# PC P-31:0

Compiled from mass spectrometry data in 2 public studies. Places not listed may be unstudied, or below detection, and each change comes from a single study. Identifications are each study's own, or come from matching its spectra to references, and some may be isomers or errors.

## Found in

* blood serum (Homo sapiens) [1 study]
* feces (Mus musculus) [1 study]

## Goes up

* specific-pathogen-free microbiota vs germ-free, in feces of adult C57BL/6 mice: 11× (n=6)